# TSEN2 (tRNA-splicing endonuclease subunit Sen2) in Homo sapiens

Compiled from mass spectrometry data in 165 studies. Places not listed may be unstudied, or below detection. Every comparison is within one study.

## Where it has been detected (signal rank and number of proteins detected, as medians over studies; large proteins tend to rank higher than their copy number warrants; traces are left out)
• 1321N1 cells	#970 of 11000 (1 study)
• T-REx-293 cells	#2200 of 8900 (1 study)
• HMy2.C1R cells	#3000 of 7700 (1 study)
• IMR-90 cells	#3100 of 7500 (1 study)
• OVCAR-8 cells	#3000 of 6000 (1 study)
• HT-29 cells	#3600 of 8600 (2 studies, 1100 to 6100)
• Merkel cell carcinoma xenograft tumor (Homo sapiens with Mus musculus)	#4100 of 11000 (1 study)
• lymphoma cell lines	#3800 of 9100 (1 study)
• A375R cells	#3000 of 5600 (1 study)
• SK-N-BE(2) cells	#3600 of 7600 (1 study)
• SW620 cells	#3500 of 7200 (2 studies, 2300 to 4800)
• D283 Med cells	#4200 of 9600 (1 study)
• Flp-In T-REx 293 cells	#3900 of 8300 (1 study)
• LNCaP cells	#3700 of 7600 (2 studies, 2400 to 5000)
• iPSC-derived midbrain progenitor cells	#3500 of 6700 (1 study)
• LNCaP AI cells	#3600 of 6700 (1 study)
• PSN1 cells	#4200 of 8900 (1 study)
• A549 cells (Homo sapiens with Influenza A virus)	#4300 of 8800 (2 studies, 3800 to 4700)
• HCT116 cells	#4000 of 7500 (10 studies, middle half 3900 to 4100)
• 22Rv1 cells	#3900 of 7300 (1 study)
• RPMI 8226 cells	#3200 of 4900 (1 study)
• MFM223 and MDA-MB-231 cells	#3800 of 6900 (1 study)
• HEK293 cells	#4200 of 8200 (9 studies, middle half 3900 to 5200)
• A549 cells (Homo sapiens with Simian adenovirus Y25 with Severe acute respiratory syndrome coronavirus 2)	#3700 of 6400 (1 study)
• SEM cells	#4200 of 8100 (1 study)
• MD55A3 cells	#4200 of 7700 (1 study)
• MCF-7 cells	#4200 of 7800 (7 studies, 2600 to 5300)
• RKO cells	#4000 of 7100 (4 studies, 3800 to 4500)
• A549 cells (Homo sapiens with Influenza B virus)	#3500 of 5300 (1 study)
• Ramos cells	#4000 of 6800 (1 study)
• colon cancer cells	#3800 of 6100 (1 study)
• HAP1 cells	#4500 of 8500 (3 studies, 2000 to 5600)
• melanoma cells	#4200 of 7400 (1 study)
• A549-hACE2 cells (Homo sapiens with Severe acute respiratory syndrome coronavirus 2)	#4000 of 6700 (1 study)
• SW1463 cells	#4600 of 8600 (1 study)
• AML cells	#4000 of 6600 (1 study)
• K562 cells	#4200 of 7100 (10 studies, middle half 3400 to 4600)
• HL-60 cells	#3800 of 5900 (1 study)
• A549-hACE2 cells	#4100 of 6700 (1 study)
• VCaP cells	#4200 of 7100 (1 study)
• T47D cells	#3700 of 5600 (1 study)
• ovarian tumor	#4300 of 7300 (1 study)
• A549 cells	#4300 of 7400 (12 studies, middle half 3800 to 4500)
• SK-MEL-28 cells	#5300 of 11000 (1 study)
• HEK293T cells	#4400 of 7600 (13 studies, middle half 3900 to 5100)
• A549-ACE2 cells (Homo sapiens with Severe acute respiratory syndrome coronavirus 2)	#4000 of 6300 (1 study)
• induced pluripotent stem cells	#4500 of 7800 (8 studies, middle half 4200 to 4700)
• MCF7 and T47D cells	#4400 of 7400 (1 study)
• NB1 cells	#4700 of 8300 (2 studies, 4400 to 4900)
• Jurkat cells	#4500 of 7600 (6 studies, 4200 to 5300)
• SNU-C5 cells (Homo sapiens with Escherichia coli)	#4900 of 9100 (1 study)
• U-87 MG cells	#4400 of 7400 (1 study)
• LM2 cells	#4400 of 7400 (1 study)
• SUM159PT cells	#4300 of 6800 (2 studies, 3600 to 4900)
• A375 cells	#4700 of 8000 (3 studies, 3100 to 4800)
• SNU-C5 cells	#4700 of 8000 (1 study)
• KBM-7 cells	#4600 of 7500 (1 study)
• mobilized peripheral blood CD34+ cells	#4800 of 8300 (1 study)
• HT-1080 cells	#4900 of 8500 (2 studies, 4400 to 5400)
• glioblastoma cells	#4500 of 7200 (1 study)
• A549-ACE2 cells	#4200 of 6300 (1 study)
• Mast97 cells	#5000 of 8700 (1 study)
• T-ALL cells	#4700 of 7500 (1 study)
• Huh7 cells	#5100 of 9000 (4 studies, 3100 to 5500)
• embryoid bodies	#5300 of 9500 (1 study)
• LS180 cells	#5700 of 11000 (1 study)
• HEK293 Flp-In cells	#5000 of 8400 (1 study)
• colorectal cancer organoids	#4300 of 6200 (1 study)
• GAMG cells	#4700 of 7400 (1 study)
• HaCaT cells (Homo sapiens with Human alphaherpesvirus 1)	#4500 of 6600 (1 study)
• U937 cells	#4700 of 7300 (1 study)
• MDA-MB-231 cells	#4600 of 7000 (6 studies, 3500 to 5300)
• PC-3 cells	#4800 of 7600 (3 studies, 4000 to 5000)
• EA.hy926 cells	#4900 of 7900 (2 studies, 4100 to 5800)
• cultured cancer cells	#5100 of 8300 (1 study)
• OPM-2 cells	#5000 of 8100 (1 study)
• JJN-3 cells	#5100 of 8400 (1 study)
• MM.1S cells	#4900 of 7600 (2 studies, 4400 to 5400)
• SH-SY5Y cells	#5400 of 9400 (5 studies, 4700 to 6600)
• SW480 cells	#5100 of 8200 (2 studies)
• PANC-1 cells	#5100 of 8200 (2 studies, 4900 to 5400)
• LP-1 cells	#5200 of 8100 (1 study)
• OCI-Ly1 cells	#5200 of 7900 (1 study)
• embryonic stem cells	#5600 of 9300 (2 studies)
• MV4-11 cells	#5400 of 8400 (2 studies, 4900 to 5900)
• LS1034 cells	#5300 of 7900 (1 study)
• H441 cells	#5200 of 7600 (1 study)
• BLM cells	#5300 of 7700 (1 study)
• HaCaT cells	#5800 of 9000 (2 studies, 5000 to 6500)
• BT-20 cells	#5500 of 8100 (1 study)
• prostate cancer cells	#6100 of 9600 (1 study)
• KCNR cells	#5800 of 8700 (1 study)
• MAST109 cells	#5800 of 8700 (1 study)
• NALM-6 cells	#5600 of 8100 (1 study)
• KYSE-270 cells	#5700 of 8300 (1 study)
• SK-MEL-2 cells	#5600 of 8000 (1 study)
• NCI-H929 cells	#5800 of 8500 (1 study)
• kidney tubular epithelial cells	#6100 of 9200 (1 study)
• MDA-MB-468 cells	#6700 of 11000 (1 study)
• foreskin fibroblasts	#6300 of 9000 (1 study)

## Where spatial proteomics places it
• cytosol (UniProt gives nucleus and nucleolus)	Flp-In 293 cells, HEK293 cells, A549 cells
• nucleus	NCI-H1568 cells, NCI-H1975 cells, NCI-H2009 cells, NCI-H727 cells
• nucleosol	HCC827 cells, MCF7 cells, NCI-H322 cells

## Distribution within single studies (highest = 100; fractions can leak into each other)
• thyroid cancer cells 100, haematopoietic and lymphoid cancer cell lines 85, stomach cancer cell lines 71, large intestine cancer cell lines 66, down to bone cancer cell lines 36
• fractions of neural stem cells: cytosol 100, whole 93, nucleus 30
• fractions of MDA-MB-231 cells: large extracellular vesicles 100, motile vesicles 38, small extracellular vesicles 38, blebbisomes 15

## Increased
• 22Rv1 prostate cancer cells vs benign RWPE-1 cells, both in MEM — human 22Rv1 prostate cancer cells vs human RWPE-1 benign prostate epithelial cells — 2.3x (n=3)
• EBV infection (2 days) vs uninfected — primary B cells isolated from human peripheral blood and cultured — 1.5x (n=3)
• EBV infection (4 days) vs uninfected — primary B cells isolated from human peripheral blood and cultured — 1.9x (n=3)
• EBV infection (7 days) vs uninfected — primary B cells isolated from human peripheral blood and cultured — 1.6x (n=3)
• iPSC 201B7 vs parental dermal fibroblasts — human induced pluripotent stem cells 201B7 vs human dermal fibroblasts HDF1388 in culture — 2.8x (n=3)
• LNCaP prostate cancer cells vs benign RWPE-1 cells, both in MEM — human LNCaP prostate cancer cells vs human RWPE-1 benign prostate epithelial cells — 2.1x (n=3)
• 5 uM brequinar (7 days) vs DMSO — human PaTu-8902 pancreatic cancer cells — 1.3x (n=3)
• 48 h after enzymatic dissociation vs undissociated monolayer — human induced pluripotent stem cell-derived retinal pigment epithelium monolayers — 1.4x (n=3)
• 10 µM TBBPS vs DMSO (8 days) — in vitro differentiated human SGBS adipocytes — 1.9x (n=4)

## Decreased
• differentiated cells vs stem cells — differentiated epithelial cells of human colon organoids grown in vitro vs stem cells of human colon organoids grown in vitro — 1.8x (n=3)
• cortical organoids (IDMA medium) vs undifferentiated iPSCs — 10-week cortical organoids differentiated from human induced pluripotent stem cells vs human induced pluripotent stem cells (UCLiOO017-A-1 line) — quantified only in iPSC (n=3)
• embryoid body differentiation vs undifferentiated stem cells — embryoid bodies differentiated from human HS980 embryonic stem cells vs human HS980 embryonic stem cells — 1.3x (n=3)
• orthochromatic stage vs polychromatophilic stage — FACS-sorted erythroid cells from in vitro differentiation of human CD34+ hematopoietic stem and progenitor cells — quantified only in Poly (n=4)
• CB039 (24 h) vs DMSO — human HCT-116 colon cancer cells — 1.5x (n=4)
• chronic heat stress 39 °C for 1 day vs 37 °C, wild type — human HEK293T cells — 2.1x (n=3)
• chronic heat stress 39 °C for 4 days vs 37 °C, wild type — human HEK293T cells — 2.5x (n=3)
• chronic heat stress 39 °C for 4 days vs 37 °C, Hsp90α knockout — human HEK293T cells — 2.3x (n=3)
• chronic heat stress 39 °C for 4 days vs 37 °C, Hsp90β knockout — human HEK293T cells — 1.7x (n=3)
• replicative senescent vs proliferative — total lysate of human IMR90 lung fibroblasts — 2.9x (n=4)
• serum starvation (0.01% FBS, 1 day) vs complete medium — proliferative early-passage human IMR90 lung fibroblasts — 1.7x (n=3)
• day 1 vs day 0 of neuronal differentiation — H9 human embryonic stem cells differentiating into induced neurons by NGN2 induction — 1.4x (n=2)
• day 2 vs day 0 of neuronal differentiation — H9 human embryonic stem cells differentiating into induced neurons by NGN2 induction — 1.4x (n=2)
• day 12 vs day 0 of neuronal differentiation — H9 human embryonic stem cells differentiating into induced neurons by NGN2 induction — 1.3x (n=2)
• day 7 of neuronal induction vs undifferentiated iPSCs — human iPSC-derived cells carrying doxycycline-inducible NGN2, cultured feeder-free — 2.8x (n=3)
• day 14 of neuronal induction vs undifferentiated iPSCs — human iPSC-derived cells carrying doxycycline-inducible NGN2, cultured feeder-free — 2.5x (n=3)
• day 17 of differentiation vs day 0 — human induced pluripotent stem cells differentiated into keratinocytes in culture — 1.7x (n=5)
• day 3 of neuronal differentiation vs undifferentiated iPSCs — human KOLF2.1J iPSCs differentiated into neurons in culture — 2.1x (n=5)
• day 7 of neuronal differentiation vs undifferentiated iPSCs — human KOLF2.1J iPSCs differentiated into neurons in culture — 4x (n=5)
• day 10 of neuronal differentiation vs undifferentiated iPSCs — human KOLF2.1J iPSCs differentiated into neurons in culture — 3.2x (n=5)
• day 14 of neuronal differentiation vs undifferentiated iPSCs — human KOLF2.1J iPSCs differentiated into neurons in culture — 3.5x (n=5)
• day 21 of neuronal differentiation vs undifferentiated iPSCs — human KOLF2.1J iPSCs differentiated into neurons in culture — 4.1x (n=5)
• day 7 of differentiation vs day 0 iPSCs — human Ff-I01 iPSCs differentiated into hepatocyte-like cells in 2D culture — 2.1x (n=3)
• day 9 of differentiation vs day 0 iPSCs — human Ff-I01 iPSCs differentiated into hepatocyte-like cells in 2D culture — 2.4x (n=3)
• day 11 of differentiation vs day 0 iPSCs — human Ff-I01 iPSCs differentiated into hepatocyte-like cells in 2D culture — 4.2x (n=3)
• day 13 of differentiation vs day 0 iPSCs — human Ff-I01 iPSCs differentiated into hepatocyte-like cells in 2D culture — 5.3x (n=3); this study has 2 more such comparisons
• 10 nM R1881 vs ethanol vehicle — human LNCaP cells grown in charcoal-stripped serum medium — 1.9x (n=3)
• TGF-β1 (10 days) vs untreated — human MCF10A cells — 1.8x (n=2)
• palbociclib (7 days) vs DMSO, in serum-containing medium — human MDA-MB-231 breast cancer cells — 1.7x (n=2)
• palbociclib (7 days) vs DMSO, serum-free medium for the last 24 h — human MDA-MB-231 breast cancer cells — 1.6x (n=3)
• JNJ-64619178 plus indisulam (96 h) vs DMSO — human PSN1 pancreatic cancer cells — 1.8x (n=8)
• day 3 vs day 0 of neuronal induction, 2D culture — human ReNcell neural stem cells differentiated into neurons — 1.6x (n=2)
• day 8 vs day 0 of neuronal induction, 2D culture — human ReNcell neural stem cells differentiated into neurons — 2x (n=2)
• day 18 vs day 0 of neuronal induction, 2D culture — human ReNcell neural stem cells differentiated into neurons — 1.6x (n=2)
• day 3 vs day 0 of neuronal induction, 3D culture — human ReNcell neural stem cells differentiated into neurons — 1.6x (n=2); this study has 2 more such comparisons
• 1 nM R1881 for 28 h vs DMSO — human VCaP prostate cancer cells after 2 days in hormone-deprived medium — 1.5x (n=3)

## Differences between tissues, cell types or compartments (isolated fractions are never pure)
• foreskin fibroblasts vs HS980 embryonic stem cells — Homo sapiens — 1.4x lower (n=3)
• nucleus vs whole cell input — human neural stem cells — 2.9x lower (n=4)
• nucleus vs cytosol — human neural stem cells — 3.4x lower (n=4)